== Proteasome subunit beta type-1 (Psmb1), Mus musculus (entries 1 to 252 of 505) ==

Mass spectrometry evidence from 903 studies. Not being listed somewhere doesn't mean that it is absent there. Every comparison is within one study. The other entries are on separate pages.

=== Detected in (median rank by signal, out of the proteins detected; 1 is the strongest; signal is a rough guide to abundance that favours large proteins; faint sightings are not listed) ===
• nucleus pulposus | rank 190 of 4300 (1 study)
• cortical thymic epithelial cells | rank 170 of 2900 (1 study)
• cortical cultures | rank 210 of 4200 (1 study)
• spermatocytes | rank 270 of 7000 (1 study)
• neuroblastoma tumor | rank 300 of 8200 (2 studies, 250 to 360)
• bone marrow inflammatory monocytes | rank 270 of 6700 (1 study)
• alveolar macrophages | rank 220 of 4000 (1 study)
• cultured microglia | rank 290 of 7000 (1 study)
• cortical cultures (Mus musculus with Human alphaherpesvirus 1) | rank 220 of 4100 (1 study)
• small intestine | rank 280 of 6000 (2 studies, 170 to 380)
• natural killer cells | rank 240 of 4600 (2 studies, 160 to 320)
• spleen T cells | rank 210 of 3300 (1 study)
• round spermatids | rank 300 of 6100 (2 studies, 290 to 310)
• thymus | rank 340 of 7800 (3 studies, 270 to 490)
• pluripotent stem cells | rank 330 of 7000 (1 study)
• CD4+ T cells | rank 320 of 6100 (9 studies, middle half 280 to 470)
• lung adenocarcinoma cells | rank 310 of 5500 (1 study)
• hepatoma cells | rank 400 of 8600 (1 study)
• cardiac outflow tract | rank 350 of 6200 (1 study)
• pancreatic cancer organoids | rank 320 of 5100 (1 study)
• γδT17 cells | rank 350 of 6100 (1 study)
• bEnd.3 cells | rank 330 of 5300 (2 studies, 240 to 410)
• activated B cells | rank 400 of 7800 (2 studies, 320 to 480)
• GT1-7 cells | rank 280 of 3700 (1 study)
• Hepa 1-6 cells | rank 360 of 6100 (2 studies, 330 to 390)
• CD8+ T cells | rank 370 of 6500 (15 studies, middle half 280 to 720)
• IMG microglial cells | rank 410 of 7700 (2 studies, 380 to 430)
• cancer-associated fibroblasts | rank 350 of 5500 (1 study)
• embryonic cerebral cortex | rank 370 of 6200 (2 studies, 340 to 400)
• microglia | rank 350 of 5600 (10 studies, middle half 320 to 460)
• TtT/GF cells | rank 210 of 2000 (1 study)
• spinal cord macrophages | rank 440 of 8400 (1 study)
• cytotoxic T cells | rank 400 of 6600 (5 studies, 370 to 440)
• splenic red pulp macrophages | rank 400 of 6400 (1 study)
• C2C12 myoblasts | rank 210 of 1700 (1 study)
• Neuro-2a cells | rank 360 of 5200 (4 studies, 290 to 560)
• blood myeloid cells | rank 390 of 6000 (1 study)
• sperm | rank 330 of 4200 (3 studies, 220 to 530)
• peritoneal macrophages | rank 420 of 6800 (1 study)
• oocytes and preimplantation embryos | rank 270 of 2600 (1 study)
• Pfa1 cells | rank 330 of 4100 (1 study)
• retinal progenitor cells | rank 360 of 4700 (1 study)
• neural progenitor cells | rank 360 of 4600 (2 studies, 340 to 380)
• Hoxb8 progenitor cells | rank 370 of 4800 (1 study)
• head | rank 410 of 5800 (1 study)
• RAW264.7 cells | rank 380 of 4900 (5 studies, 200 to 690)
• hematopoietic progenitor cells | rank 440 of 6600 (1 study)
• activated splenocytes | rank 390 of 5000 (1 study)
• activated CD4+ T cells | rank 380 of 4600 (2 studies, 270 to 480)
• somites | rank 480 of 7500 (1 study)
• pericytes | rank 400 of 5000 (1 study)
• BMA3.1A7 cells | rank 420 of 5500 (1 study)
• MutuDC cells | rank 450 of 6400 (1 study)
• activated T cells | rank 270 of 2300 (1 study)
• spleen | rank 440 of 6100 (13 studies, middle half 290 to 500)
• AML cells | rank 420 of 5600 (1 study)
• gonadal adipose tissue | rank 460 of 6400 (1 study)
• marginal zone B cells | rank 400 of 4900 (1 study)
• J774A.1 cells | rank 440 of 5900 (1 study)
• splenic marginal zone B cells | rank 400 of 4900 (1 study)
• anterior presomitic mesoderm | rank 500 of 7500 (1 study)
• monocytic MDSCs | rank 250 of 1900 (1 study)
• cortico-hippocampal neurons | rank 360 of 3800 (1 study)
• forearm bone | rank 480 of 6400 (1 study)
• paw skin | rank 500 of 6900 (2 studies, 410 to 580)
• posterior presomitic mesoderm | rank 510 of 7400 (1 study)
• iKras PDAC cells | rank 430 of 5100 (1 study)
• pancreatic epithelial cells | rank 440 of 5400 (1 study)
• C2C12 cells | rank 510 of 7200 (1 study)
• Hoxb8-derived macrophages | rank 430 of 5100 (2 studies, 330 to 540)
• large intestine | rank 520 of 7300 (1 study)
• jejunum | rank 410 of 4500 (4 studies, 160 to 770)
• intestinal epithelial cells | rank 530 of 7300 (1 study)
• calvaria | rank 420 of 4600 (1 study)
• forebrain excitatory neurons | rank 430 of 4700 (1 study)
• BV-2 cells | rank 490 of 6000 (5 studies, 380 to 660)
• visceral adipose tissue | rank 500 of 6300 (2 studies, 370 to 630)
• pre-B cells | rank 350 of 3000 (2 studies, 320 to 370)
• blood progenitor cells | rank 580 of 8300 (1 study)
• CGR8 cells | rank 500 of 6000 (1 study)
• tail tendon | rank 310 of 2300 (1 study)
• MPC3 cells | rank 320 of 2500 (1 study)
• saliva | rank 340 of 2700 (1 study)
• LM3 cells | rank 490 of 5800 (1 study)
• pelvis | rank 510 of 6100 (1 study)
• prostate | rank 370 of 3100 (2 studies, 350 to 380)
• tenocytes | rank 520 of 6200 (1 study)
• stomach | rank 580 of 7700 (3 studies, 510 to 850)
• C2C12 myotubes | rank 400 of 3700 (4 studies, 290 to 530)
• pancreatic cancer cells | rank 560 of 7100 (1 study)
• peripheral nerve | rank 360 of 2900 (1 study)
• T cells | rank 480 of 5100 (4 studies, 340 to 1000)
• T-cell blasts | rank 430 of 4100 (1 study)
• subcutaneous adipose tissue | rank 530 of 6200 (2 studies, 380 to 690)
• small cell lung cancer cells | rank 510 of 5700 (1 study)
• pancreatic islets | rank 520 of 5700 (6 studies, 270 to 730)
• leukemia stem cells | rank 530 of 6100 (2 studies, 460 to 600)
• subcutaneous white adipose tissue | rank 540 of 6100 (3 studies, 470 to 560)
• 3T3-L1 adipocytes | rank 380 of 3000 (1 study)
• MEF cells | rank 500 of 5100 (1 study)
• naive CD8+ T cells | rank 480 of 4700 (2 studies, 420 to 530)
• gastruloids | rank 490 of 5000 (1 study)
• primary myoblasts | rank 490 of 5000 (2 studies, 340 to 650)
• bone marrow pro/pre-B cells | rank 450 of 4200 (1 study)
• forepaw | rank 420 of 3500 (1 study)
• adipose tissue | rank 580 of 6500 (1 study)
• testis | rank 530 of 5500 (8 studies, middle half 390 to 690)
• mammary tumor cells | rank 380 of 2800 (2 studies, 370 to 390)
• macrophages | rank 530 of 5500 (2 studies, 470 to 600)
• primary neurons | rank 700 of 9200 (1 study)
• bone marrow-derived macrophages (Mus musculus with Mycobacterium avium) | rank 340 of 2100 (1 study)
• thoracic aorta | rank 650 of 7900 (1 study)
• neocortex | rank 530 of 5100 (1 study)
• dorsal root ganglion | rank 650 of 7900 (3 studies, 590 to 1700)
• naive CD4+ T cells | rank 430 of 3500 (4 studies, 150 to 810)
• epididymal white adipose tissue | rank 510 of 4800 (5 studies, 400 to 1100)
• neural retina | rank 590 of 6200 (2 studies, 440 to 730)
• spleen B cells | rank 570 of 5900 (2 studies, 520 to 630)
• colon (Mus musculus with Citrobacter rodentium) | rank 520 of 4700 (1 study)
• cortical neurons (Mus musculus with West Nile virus) | rank 520 of 4800 (1 study)
• Ba/F3 cells | rank 530 of 4900 (3 studies, 500 to 830)
• intestine | rank 590 of 6000 (4 studies, 420 to 1200)
• embryonic stem cells | rank 540 of 4900 (26 studies, middle half 460 to 810)
• NCU10K cells | rank 460 of 3600 (1 study)
• spermatogonia | rank 590 of 5900 (2 studies, 260 to 930)
• CLU177 cells | rank 490 of 4100 (1 study)
• splenic CD4+ T cells | rank 320 of 1700 (1 study)
• peritoneal exudate cells | rank 530 of 4700 (1 study)
• preosteoclasts | rank 580 of 5600 (1 study)
• cortex | rank 450 of 3400 (4 studies, 270 to 790)
• lineage-negative bone marrow cells | rank 500 of 4000 (1 study)
• hippocampal neurons | rank 680 of 7300 (2 studies, 310 to 1000)
• NIH-3T3 cells | rank 520 of 4300 (9 studies, middle half 470 to 530)
• dentate gyrus granule cell layer | rank 490 of 3700 (1 study)
• hippocampal slice culture | rank 340 of 1800 (1 study)
• embryonic fibroblasts | rank 560 of 4800 (26 studies, middle half 400 to 830)
• back skin | rank 490 of 3600 (1 study)
• astrocytes | rank 680 of 6800 (2 studies, 470 to 880)
• peritoneal mast cells | rank 560 of 4700 (1 study)
• immortalized macrophages | rank 490 of 3400 (2 studies, 370 to 600)
• bone marrow-derived macrophages | rank 500 of 3600 (13 studies, middle half 360 to 630)
• kidney glomerulus | rank 780 of 8800 (1 study)
• glomerulus | rank 600 of 5100 (4 studies, 370 to 1000)
• preCFU-E bone marrow progenitors | rank 560 of 4400 (1 study)
• rectus femoris muscle | rank 440 of 2700 (1 study)
• immortalized bone marrow-derived macrophages | rank 570 of 4400 (5 studies, 240 to 1400)
• preMegE bone marrow progenitors | rank 560 of 4200 (1 study)
• cultured hippocampal neurons | rank 570 of 4400 (1 study)
• bronchoalveolar lavage fluid | rank 280 of 1100 (3 studies, 88 to 500)
• rod photoreceptors | rank 290 of 1100 (1 study)
• blastocyst | rank 570 of 4200 (5 studies, 450 to 850)
• kidney tubules | rank 690 of 6100 (2 studies, 650 to 720)
• midbrain | rank 640 of 5100 (1 study)
• femur | rank 550 of 3700 (2 studies, 530 to 570)
• mesangial cells | rank 540 of 3500 (1 study)
• fetal liver HSPCs | rank 560 of 3800 (1 study)
• podocytes | rank 680 of 5500 (2 studies, 460 to 900)
• bone marrow neutrophils | rank 560 of 3700 (4 studies, 410 to 840)
• sciatic nerve | rank 680 of 5500 (6 studies, 460 to 1200)
• spinal cord | rank 540 of 3400 (4 studies, 430 to 760)
• cortical neurons | rank 650 of 4900 (9 studies, middle half 380 to 860)
• inhibitory forebrain neurons | rank 570 of 3800 (1 study)
• glomerular endothelial cells | rank 590 of 4000 (1 study)
• Hoxb8-derived neutrophils | rank 590 of 3900 (1 study)
• colon | rank 550 of 3300 (12 studies, middle half 510 to 610)
• reprogrammed hepatocytes | rank 590 of 3800 (1 study)
• gonadal white adipocytes | rank 830 of 7600 (1 study)
• AML12 cells | rank 610 of 4100 (3 studies, 600 to 780)
• osteoclasts | rank 560 of 3400 (1 study)
• Y1 cells | rank 560 of 3400 (1 study)
• left atrium | rank 720 of 5500 (1 study)
• kidney medullary cells | rank 630 of 4200 (1 study)
• calvarial osteoblasts | rank 680 of 4800 (1 study)
• distal colon | rank 760 of 6000 (1 study)
• neural stem cells | rank 620 of 4000 (3 studies, 540 to 650)
• granulosa cells | rank 560 of 3200 (1 study)
• lung | rank 700 of 5000 (22 studies, middle half 480 to 870)
• bone marrow-derived dendritic cells | rank 540 of 2900 (2 studies, 290 to 790)
• brainstem | rank 710 of 5000 (2 studies, 420 to 1000)
• hippocampal CA pyramidal cell layer | rank 620 of 3800 (1 study)
• hepatocellular carcinoma tumor | rank 340 of 1100 (1 study)
• bone marrow monocytes | rank 650 of 4100 (1 study)
• E0771 cells | rank 790 of 6000 (1 study)
• glomeruli | rank 1000 of 9700 (1 study)
• skeletal muscle | rank 590 of 3300 (15 studies, middle half 560 to 670)
• kidney (Mus musculus with Mouse kidney parvovirus) | rank 470 of 2100 (1 study)
• late 2-cell embryo | rank 750 of 5200 (2 studies, 510 to 980)
• Th2 cells | rank 880 of 7200 (2 studies, 610 to 1100)
• morula | rank 510 of 2400 (4 studies, 380 to 960)
• lens | rank 580 of 3100 (2 studies, 560 to 610)
• LSK hematopoietic stem and progenitor cells | rank 410 of 1500 (1 study)
• brown adipose tissue | rank 660 of 3800 (12 studies, middle half 570 to 920)
• pancreas | rank 890 of 7000 (3 studies, 660 to 950)
• germinal vesicle oocytes | rank 650 of 3800 (2 studies, 520 to 790)
• proximal colon | rank 830 of 5900 (1 study)
• ovary | rank 890 of 6900 (2 studies, 350 to 1400)
• MIN6 cells | rank 810 of 5600 (2 studies, 690 to 920)
• muscle stem cells | rank 820 of 5900 (2 studies, 680 to 970)
• Pfa1 embryonic fibroblasts | rank 480 of 1900 (1 study)
• bone marrow stromal cells | rank 310 of 800 (1 study)
• liver | rank 740 of 4500 (93 studies, middle half 560 to 870)
• small intestine epithelium | rank 720 of 4200 (2 studies, 560 to 880)
• blood plasma | rank 320 of 830 (9 studies, middle half 280 to 370)
• tear fluid | rank 400 of 1300 (2 studies, 240 to 560)
• ileum | rank 660 of 3600 (2 studies, 620 to 710)
• olfactory bulb | rank 670 of 3600 (3 studies, 310 to 1100)
• late 1-cell embryo | rank 800 of 5200 (2 studies, 520 to 1100)
• embryo | rank 820 of 5400 (2 studies, 490 to 1100)
• retina | rank 680 of 3800 (14 studies, middle half 560 to 1000)
• cornea | rank 380 of 1100 (1 study)
• ear dermis | rank 500 of 2000 (1 study)
• muscle satellite cells | rank 590 of 2700 (1 study)
• brain | rank 760 of 4400 (45 studies, middle half 600 to 1200)
• aorta | rank 600 of 2800 (6 studies, 520 to 950)
• NSC-34 cells | rank 920 of 6300 (1 study)
• muscle-tendon junction | rank 680 of 3400 (1 study)
• lung fibroblasts | rank 980 of 7100 (1 study)
• MII oocytes | rank 720 of 3800 (4 studies, 450 to 1000)
• kidney | rank 810 of 4800 (28 studies, middle half 690 to 1200)
• ascites | rank 450 of 1500 (2 studies, 420 to 470)
• lung tumor-derived cells | rank 500 of 1800 (1 study)
• fibroblasts | rank 940 of 6400 (2 studies, 630 to 1200)
• cone photoreceptors | rank 400 of 1100 (1 study)
• medial prefrontal cortex | rank 580 of 2400 (1 study)
• skin | rank 610 of 2600 (4 studies, 440 to 700)
• back skin dermis | rank 520 of 1900 (1 study)
• hippocampus | rank 760 of 4100 (45 studies, middle half 670 to 920)
• cerebral cortex | rank 800 of 4500 (15 studies, middle half 630 to 940)
• 2-cell embryo | rank 510 of 1800 (2 studies, 470 to 560)
• Hoxb8-FL cells | rank 610 of 2600 (1 study)
• skeletal muscle fibers | rank 490 of 1700 (2 studies, 420 to 560)
• frontal cortex | rank 780 of 4200 (3 studies, 740 to 980)
• N9 microglia | rank 960 of 6300 (1 study)
• primary hepatocytes | rank 850 of 4900 (2 studies, 490 to 1200)
• metaphase II oocytes | rank 490 of 1600 (1 study)
• 8-cell embryo | rank 530 of 1900 (4 studies, 480 to 1100)
• myeloid-derived suppressor cells | rank 220 of 340 (1 study)
• striatum | rank 840 of 4700 (11 studies, middle half 660 to 1200)
• B cells | rank 960 of 6000 (3 studies, 630 to 3000)
• bone marrow-derived dendritic cells (Mus musculus with Murine coronavirus) | rank 630 of 2600 (1 study)
• lung neutrophils | rank 790 of 4000 (2 studies, 210 to 1400)
• corpus callosum | rank 890 of 5100 (2 studies, 700 to 1100)
• intestinal organoids | rank 850 of 4600 (3 studies, 660 to 890)
• lung endothelial cells | rank 380 of 900 (1 study)
• left ventricle | rank 870 of 4700 (6 studies, 630 to 2100)
• colonic mucus | rank 490 of 1500 (1 study)
• lens fiber cells | rank 610 of 2300 (1 study)
• cortical projection neurons | rank 480 of 1400 (1 study)
• small mesenteric artery | rank 420 of 1100 (1 study)
• 1-cell embryo | rank 580 of 2000 (2 studies, 520 to 630)
• right ventricle | rank 900 of 4800 (4 studies, 810 to 2300)
• superior mesenteric artery | rank 650 of 2400 (1 study)